## Homo sapiens ATP5E (ATP synthase, H+ transporting, mitochondrial F1 complex, epsilon subunit)

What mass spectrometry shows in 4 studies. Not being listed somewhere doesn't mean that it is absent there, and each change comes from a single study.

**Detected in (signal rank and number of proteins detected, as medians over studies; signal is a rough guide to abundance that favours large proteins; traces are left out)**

ReN-derived astrocytes — rank 740 of 2300 (1 study)
brain microvascular endothelial cells — rank 2000 of 4400 (2 studies, 2000 to 2100)

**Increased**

pancreatic cells differentiated in vitro from human embryonic stem cell line HUES8 | day 59 duct-like organoids vs day 13 pancreatic progenitors | 1.8× (n=3)